**Ncdn (Neurochondrin) in Mus musculus [Q9Z0E0]**

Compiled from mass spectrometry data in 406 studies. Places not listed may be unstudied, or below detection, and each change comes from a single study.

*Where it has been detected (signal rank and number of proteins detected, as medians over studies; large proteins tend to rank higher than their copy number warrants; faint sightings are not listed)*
dentate gyrus granule cell layer  rank 110 of 3700 (1 study)
hippocampus  rank 120 of 4100 (48 studies, middle half 96 to 190)
hippocampal slice culture  rank 85 of 1800 (1 study)
hippocampal graft (Homo sapiens with Mus musculus)  rank 190 of 7600 (1 study)
olfactory bulb  rank 140 of 3600 (3 studies, 75 to 340)
cortex  rank 160 of 3400 (4 studies, 120 to 400)
nucleus accumbens  rank 110 of 1700 (4 studies, 71 to 200)
thalamus  rank 200 of 5200 (2 studies, 160 to 250)
prefrontal cortex  rank 220 of 5600 (4 studies, 140 to 340)
medial prefrontal cortex  rank 140 of 2400 (1 study)
corpus callosum  rank 210 of 5100 (2 studies, 82 to 340)
midbrain  rank 220 of 5100 (1 study)
hippocampal CA pyramidal cell layer  rank 190 of 3800 (1 study)
hippocampal neurons  rank 270 of 7300 (2 studies, 120 to 420)
striatum  rank 220 of 4700 (11 studies, middle half 160 to 290)
dentate gyrus  rank 200 of 3800 (2 studies, 150 to 250)
caudate putamen  rank 130 of 1500 (1 study)
hypothalamus  rank 220 of 3900 (9 studies, middle half 200 to 320)
cerebral cortex  rank 240 of 4500 (15 studies, middle half 190 to 310)
brain  rank 250 of 4400 (48 studies, middle half 150 to 350)
primary neurons  rank 280 of 5000 (2 studies, 190 to 370)
forebrain excitatory neurons  rank 280 of 4700 (1 study)
medial forebrain bundle  rank 160 of 1500 (1 study)
cortico-hippocampal neurons  rank 260 of 3800 (1 study)
ventral tegmental area  rank 250 of 3200 (1 study)
peripheral nerve  rank 260 of 2900 (1 study)
ventral mesencephalon  rank 190 of 1500 (1 study)
frontal cortex  rank 370 of 4200 (3 studies, 370 to 460)
cultured hippocampal neurons  rank 430 of 4400 (1 study)
mixed forebrain culture  rank 380 of 3300 (1 study)
spinal cord  rank 420 of 3300 (6 studies, 180 to 880)
brainstem  rank 530 of 5000 (2 studies, 290 to 770)
motor cortex  rank 420 of 2100 (1 study)
dorsal root ganglion  rank 830 of 7900 (3 studies, 480 to 1200)
brain interstitial fluid  rank 210 of 510 (1 study)
forebrain  rank 710 of 4700 (2 studies, 320 to 1100)
subcutaneous adipose tissue  rank 990 of 8700 (1 study)
cerebellum  rank 670 of 3500 (12 studies, middle half 550 to 830)
cortical neurons (Mus musculus with West Nile virus)  rank 880 of 4800 (1 study)
cortical neurons  rank 880 of 4900 (9 studies, middle half 520 to 1200)
visceral adipose tissue  rank 1200 of 8700 (1 study)
inhibitory forebrain neurons  rank 960 of 3800 (1 study)
sciatic nerve  rank 1200 of 5500 (6 studies, 300 to 1800)
neural retina  rank 1400 of 6200 (2 studies, 880 to 2000)
circle of Willis  rank 1200 of 4000 (1 study)
retina  rank 1400 of 4500 (12 studies, middle half 1200 to 1800)
Purkinje cells  rank 1200 of 2600 (1 study)
quadriceps muscle  rank 1500 of 4000 (1 study)
lung tumor  rank 1600 of 4400 (1 study)
cerebral microvessels  rank 1100 of 2300 (1 study)
suprachiasmatic nucleus  rank 920 of 1500 (1 study)
C2C12 cells  rank 1900 of 6100 (2 studies, 1400 to 2400)
brown adipose tissue  rank 2000 of 7000 (2 studies, 1900 to 2100)
embryo head  rank 2300 of 7400 (1 study)
activated CD4+ T cells  rank 1800 of 4600 (2 studies, 1700 to 1900)
immortalized macrophages  rank 1900 of 4900 (1 study)
activated B cells  rank 2400 of 7800 (2 studies, 2200 to 2600)
neural progenitor cells  rank 1900 of 4600 (2 studies, 1300 to 2400)
spermatogonia  rank 2400 of 7300 (1 study)
embryonic cerebral cortex  rank 2300 of 6200 (2 studies)
Ba/F3 cells  rank 2200 of 5300 (2 studies, 2000 to 2300)
naive CD4+ T cells  rank 1800 of 3800 (1 study)
adipose tissue  rank 2500 of 6500 (1 study)
cytotoxic T cells  rank 2500 of 6600 (5 studies, 2400 to 2700)
ML-1 cells  rank 2600 of 7000 (1 study)
somites  rank 2800 of 7500 (1 study)
cortical cultures  rank 2100 of 4200 (1 study)
B16 cells  rank 2400 of 5600 (1 study)
astrocytes  rank 2700 of 6800 (2 studies, 2600 to 2700)
NSC-34 cells  rank 2600 of 6300 (1 study)
gonadal white adipocytes  rank 2900 of 7600 (1 study)
MIN6 cells  rank 3000 of 8300 (1 study)
embryo  rank 2500 of 5700 (1 study)
B16-F10 cells  rank 2900 of 7400 (1 study)
head  rank 2600 of 5800 (1 study)
neocortex  rank 2400 of 5100 (1 study)
NIH-3T3 cells  rank 2500 of 5300 (6 studies, 1600 to 3500)
spermatocytes  rank 2900 of 7000 (1 study)
muscle satellite cells  rank 1800 of 2700 (1 study)
anterior presomitic mesoderm  rank 3100 of 7500 (1 study)
posterior presomitic mesoderm  rank 3100 of 7400 (1 study)
embryonic fibroblasts  rank 2900 of 6600 (14 studies, middle half 2400 to 4100)
N9 microglia  rank 3000 of 6300 (1 study)
tenocytes  rank 3000 of 6200 (1 study)
blood progenitor cells  rank 3600 of 8300 (1 study)
bEnd.3 cells  rank 2900 of 5300 (2 studies, 2600 to 3200)
activated splenocytes  rank 2800 of 5000 (1 study)
cortical astrocytes  rank 3200 of 6500 (1 study)
Th2 cells  rank 3400 of 7200 (2 studies, 3100 to 3700)
calvarial osteoblasts  rank 2800 of 4800 (1 study)
LLC cells  rank 3000 of 5500 (1 study)
bone marrow inflammatory monocytes  rank 3400 of 6700 (1 study)
brain endothelial cells  rank 3300 of 6400 (2 studies, 3300 to 3400)
gastruloids  rank 3000 of 5000 (1 study)
Neuro-2a cells  rank 3600 of 7200 (2 studies, 2100 to 5100)
lung adenocarcinoma cells  rank 3100 of 5500 (1 study)
CD8+ T cells  rank 3500 of 6900 (9 studies, middle half 3400 to 4100)
fibroblasts  rank 3400 of 6400 (2 studies, 3300 to 3500)
heart left ventricle  rank 3000 of 5000 (1 study)
podocytes  rank 3700 of 7400 (1 study)
embryonic stem cells  rank 3200 of 5600 (15 studies, middle half 2700 to 3600)
T-cell blasts  rank 2800 of 4100 (1 study)
pancreatic islets  rank 4000 of 8400 (3 studies, 3100 to 4800)
Hoxb8 progenitor cells  rank 3000 of 4800 (1 study)
IMG microglial cells  rank 3900 of 7700 (2 studies, 3200 to 4500)
spinal cord stem cell cultures  rank 3100 of 4900 (1 study)
glomeruli  rank 4400 of 9700 (1 study)
pericytes  rank 3100 of 5000 (1 study)
peritoneal macrophages  rank 3700 of 6800 (1 study)
MutuDC cells  rank 3600 of 6400 (1 study)
heart  rank 3300 of 5500 (5 studies, 1000 to 5000)
RAW264.7 cells  rank 3300 of 5500 (2 studies, 3100 to 3600)
B cells  rank 3800 of 7000 (2 studies, 3000 to 4600)
T cells  rank 3700 of 6800 (2 studies, 3400 to 4000)
macrophages  rank 3300 of 5500 (2 studies, 3000 to 3700)
immortalized bone marrow-derived macrophages  rank 3200 of 5100 (3 studies, 2100 to 3400)
nucleus pulposus  rank 3000 of 4300 (1 study)
BMA3.1A7 cells  rank 3400 of 5500 (1 study)
cardiac outflow tract  rank 3600 of 6200 (1 study)
primary myoblasts  rank 3600 of 6000 (1 study)
thymus  rank 4100 of 7900 (2 studies, 4000 to 4200)
pancreatic cancer cells  rank 3900 of 7100 (1 study)
muscle stem cells  rank 3900 of 6900 (1 study)
BV-2 cells  rank 3700 of 6200 (3 studies, 2700 to 4100)
thoracic aorta  rank 4200 of 7900 (1 study)
spleen  rank 4300 of 8200 (6 studies, 2900 to 5300)
pancreatic epithelial cells  rank 3500 of 5400 (1 study)
liver  rank 3500 of 5400 (9 studies, middle half 3000 to 4900)
lymph node T cells  rank 4000 of 7000 (1 study)
colon  rank 4700 of 9400 (2 studies, 4000 to 5300)
iKras PDAC cells  rank 3400 of 5100 (1 study)
stomach  rank 4300 of 8000 (2 studies, 4200 to 4400)
spinal cord macrophages  rank 4400 of 8400 (1 study)
spinal cord neural stem cells  rank 3600 of 5400 (1 study)
E0771 cells  rank 3800 of 6000 (1 study)
microglia  rank 4200 of 7000 (5 studies, 2800 to 6600)
preosteoclasts  rank 3800 of 5600 (1 study)
testis  rank 4700 of 8400 (3 studies, 3400 to 5500)
ovary  rank 4500 of 7900 (1 study)
bone marrow-derived macrophages  rank 4100 of 6300 (5 studies, 3500 to 4700)
cultured microglia  rank 4400 of 7000 (1 study)
lung  rank 4800 of 8200 (6 studies, 2100 to 5500)
CD4+ T cells  rank 4500 of 7200 (4 studies, 3500 to 4900)
proximal colon  rank 4100 of 5900 (1 study)
distal colon  rank 4100 of 6000 (1 study)
J774A.1 cells  rank 4100 of 5900 (1 study)
subcutaneous white adipose tissue  rank 4500 of 6900 (2 studies, 3900 to 5000)
kidney  rank 4800 of 8100 (2 studies, 4500 to 5200)
ileum  rank 4200 of 6100 (1 study)
round spermatids  rank 4600 of 7000 (1 study)
kidney glomerulus  rank 5300 of 8800 (1 study)
Hepa 1-6 cells  rank 5000 of 7800 (1 study)
colon epithelial cells  rank 5100 of 7700 (1 study)
intestine  rank 5500 of 8000 (1 study)

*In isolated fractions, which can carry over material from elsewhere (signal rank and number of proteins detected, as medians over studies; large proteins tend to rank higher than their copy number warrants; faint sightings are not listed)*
hippocampus, cytosol  rank 72 of 7800 (1 study)
cerebral cortex, cytosol  rank 110 of 8200 (1 study)
hippocampus, FACS-sorted mossy fiber synaptosomes  rank 75 of 2400 (1 study)
cortical neuron neurites, neurites  rank 140 of 4500 (1 study)
hippocampus, synaptosomes  rank 200 of 4800 (5 studies, 72 to 290)
striatum, synaptosomes  rank 270 of 7800 (1 study)
brain, synaptoneurosomes  rank 210 of 4300 (1 study)
cerebral cortex, synaptosomes  rank 290 of 6400 (2 studies, 260 to 320)
hippocampus, plaque penumbra 1  rank 73 of 360 (1 study)
brain, synaptic vesicles  rank 230 of 3100 (1 study)
hippocampus, soluble fraction  rank 170 of 1500 (1 study)
hippocampus, plaque penumbra 2  rank 95 of 440 (1 study)
cortical neuron soma, soma  rank 350 of 5800 (1 study)
brain, amyloid plaques  rank 120 of 610 (1 study)
hippocampus, P2 membrane fraction  rank 270 of 2900 (1 study)
striatum, crude synaptosomes  rank 160 of 830 (1 study)
brain, extracellular vesicles  rank 240 of 1600 (4 studies, 17 to 370)
spinal cord, insoluble fraction  rank 410 of 3800 (1 study)
striatum synaptosomes, synaptosomes  rank 340 of 2500 (1 study)
brain, membranes  rank 460 of 3900 (3 studies, 330 to 570)
striatum, synaptic membranes  rank 390 of 2700 (2 studies, 320 to 450)
inferior colliculus, synaptosome-enriched P2 fraction  rank 520 of 4700 (1 study)
cortical neurons, membranes  rank 350 of 1900 (1 study)
synaptosomes  rank 390 of 2300 (2 studies, 340 to 440)
cerebral cortex, synaptoneurosomes  rank 620 of 5500 (2 studies, 600 to 630)
brain, mitochondria  rank 460 of 2700 (2 studies, 290 to 640)
frontal cortex, synaptosomes  rank 490 of 3000 (1 study)
hippocampus, synaptic membranes  rank 490 of 2900 (1 study)
forebrain, integral membranes  rank 400 of 1900 (1 study)
brain and spinal cord, myelin  rank 750 of 4400 (1 study)
brain, synaptosomes  rank 480 of 1800 (1 study)
prefrontal cortex, synaptic membranes  rank 640 of 3100 (1 study)
cerebellum, synaptic membranes  rank 900 of 3000 (1 study)
C2C12 cells, cytoplasm  rank 1500 of 6900 (1 study)
brain microvessels, microvascular fragments  rank 1700 of 9100 (1 study)

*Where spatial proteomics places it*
cytoplasm  liver

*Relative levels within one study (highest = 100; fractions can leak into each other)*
brain 100, liver 11, kidney 8
hippocampus 100, cerebral cortex 70, cerebellum 32
brain 100, liver 15, kidney 12
brain 100, stomach 2, subcutaneous white adipose tissue 2, gonadal adipose tissue 2, down to large intestine 1
dorsal spinal cord 100, dorsal root ganglion 33, sciatic nerve 33, paw skin 4
hippocampus 100, septum 99, striatum 86, tectum 75, down to cerebellum 27

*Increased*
primary B cells from mouse lymph nodes, activated in culture; LPS + IL-4 stimulation vs naive: 4.5-fold (n=3)
CD19+ B cells sorted from lymph nodes of adult C57BL/6 mice; LPS and IL-4 (24 h) vs naive: 1.7-fold (n=3)
B cells purified from lymph nodes of adult C57BL/6 mice; anti-IgM (40 h) vs naive: 1.6-fold (n=3)
B cells purified from lymph nodes of adult C57BL/6 mice; anti-IgM + anti-CD40 (40 h) vs naive: 1.5-fold (n=3)
sorted CD45-intermediate B220-intermediate IgM-negative pro- and pre-B cell precursors from bone marrow of mice; leukemia with heterozygous mutant IL7R vs control pro/pre-B cells: 1.6-fold (n=3)
brain of C57BL/6J mice; 4 weeks vs 1 week of age: 2.1-fold (n=9)
primary CD4+ T cells from mice transduced with an empty vector; CD3/CD28 activation for 24 h vs non-stimulated, empty vector: 1.6-fold (n=4)
primary CD4+ T cells from mice transduced with an empty vector; CD3/CD28 activation for 48 h vs non-stimulated, empty vector: 1.6-fold (n=4)
CD8+ T cells from wild-type mice; CD3/CD28 stimulation for 48 h vs not stimulated, Foxk1 knockout: 2-fold (n=4)
mouse embryonic fibroblasts and early iPSC colonies during reprogramming with Yamanaka factors; day 3 vs day 0 of reprogramming, CYLD-deficient: 2-fold (n=3)
mouse embryonic stem cells (E14TG2a) differentiated towards epiblast-like cells; 48 h of epiblast-like cell induction vs untreated: 1.8-fold (n=4)
mouse E14Tg2a embryonic stem cells; epiblast-like stem cells (72 h) vs 2iL ground state: 1.9-fold (n=3)
mouse E14Tg2a embryonic stem cells; 2iL to serum/LIF for 1 day vs 2iL: 1.9-fold (n=3)
mouse E14Tg2a embryonic stem cells; 2iL to serum/LIF for 3 days vs 2iL: 2-fold (n=3)
mouse embryonic stem cell-derived gastruloids; 48 h vs 0 h: 1.9-fold (n=3)
mouse embryonic stem cell-derived gastruloids; 72 h vs 0 h: 1.9-fold (n=3)
kidney of male mice; ischemia-reperfusion injury vs sham, both on control diet: 2.1-fold (n=3)
mouse kidney medullary (KM) cells; ethanol vs untreated, in Bbs4 knockout cells: quantified only in Bbs4 KO EtOH (n=3)
decellularized and ECM-enriched liver of C57BL/6 mice; MC38 liver metastases vs intact liver: 10-fold (n=4)
CD11b-positive microglia isolated from cerebrum of mice; APP NL-G-F knock-in vs wild type, 12 months old: 1.6-fold (n=3)
naive CD4+ T cells purified from spleens of mice; 24 h activation with anti-CD3/CD28 vs resting, young mice: 6-fold (n=3)
neocortex lysate of CD-1 mice; E15.5 vs E14: 3.9-fold (n=3)
neocortex lysate of CD-1 mice; P0 vs E17: 2.4-fold (n=3)
NIH 3T3 mouse fibroblasts embedded in 3D collagen type I matrices; anoxia vs normoxia, both in stiff collagen matrix: 2.3-fold (n=3)
retina of dark-reared C57BL/6J mice at about postnatal day 37; rd10 retinal degeneration vs wild type, both dark-reared: 1.6-fold (n=4)

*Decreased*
mouse Ba/F3 cells expressing FLT3-ITD with the insertion in the juxtamembrane domain; quizartinib (24 h) vs untreated: 1.9-fold (n=4)
mouse Ba/F3 cells expressing FLT3-ITD with the insertion in the tyrosine kinase domain; quizartinib (24 h) vs untreated: 1.6-fold (n=4)
C2C12 mouse myoblast cells; Zbed6 knockout vs wild type: 1.8-fold
C2C12 mouse myoblast cell lysates; Igf2 GGCT motif deletion vs wild type: 1.8-fold
liver of male C57BL/6 mice; NPLC0393 vs no NPLC0393, both with CCl4: 1.3-fold (n=3)
microdissected small cell lung cancer tumor areas from formalin-fixed lungs of RPF genetically engineered mice; cisplatin-treated alveolar lesions vs vehicle-treated central lesions: 13-fold (n=3)
sciatic nerve of 4-week-old female mice; spared nerve injury vs sham surgery, 14 days after: 1.5-fold (n=5)
sciatic nerve of 4-week-old male mice; spared nerve injury vs sham surgery, 14 days after: 1.6-fold (n=6)
sorted male germ cells from mouse testis; zygotene vs leptotene spermatocytes: 2.2-fold (n=3)

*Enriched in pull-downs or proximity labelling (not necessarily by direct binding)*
streptavidin pull-downs from L3-L5 dorsal root ganglia of adult mice fed biotin water; Advillin-Cre TurboID vs Cre-negative control, both given biotin water: 6.1-fold (n=8)
anti-FLAG pull-downs from Eif4a2-knockout mouse embryonic stem cells; FLAG-Eif4a2 PTC pull-down vs empty FLAG vector: quantified only in Eif4a2 PTC (n=3)

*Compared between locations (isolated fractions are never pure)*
Mus musculus; brain capillary fraction vs whole brain lysate: 4.8-fold lower (n=4)
Mus musculus; isolated brain endothelial cells vs full brain tissue: 55-fold lower (n=4)
Mus musculus synaptic membranes; cerebellum vs hippocampus, males: 2-fold lower (n=4)
Mus musculus; cerebellum vs frontal cortex: 2.6-fold lower (n=8)
Mus musculus; dentate gyrus granule cells vs CA pyramidal cells: 1.6-fold higher (n=2)
Mus musculus; dorsal spinal cord vs dorsal root ganglia: 3-fold higher (n=6)
Mus musculus; heart vs skeletal muscle: 2.1-fold higher (n=4)
Mus musculus; hippocampus vs cerebral cortex: 1.8-fold higher (n=16)
Mus musculus; kidney vs brain: 13-fold lower (n=2)
Mus musculus; kidney vs brain: 8.3-fold lower (n=2)
Mus musculus; liver vs kidney: 1.5-fold higher (n=4)
Mus musculus; liver vs brain: 8.8-fold lower (n=2)
Mus musculus; liver vs brain: 6.9-fold lower (n=2)

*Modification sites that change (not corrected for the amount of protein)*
S2 phosphorylation (Q9Z0E0): mouse embryonic stem cells grown in SILAC medium; etoposide (0.5 µM, 4 h) vs untreated: 1.7-fold higher (n=2)
S2 phosphorylation (Q9Z0E0): Erk1-knockout, Erk2-null mouse embryonic stem cells expressing analogue-sensitive Erk2 Q103A and inducible cRAF-ErT2; 4OHT induction of cRAF-ErT2 (2 h) vs non-induced, both with DMSO: 1.4-fold lower (n=3)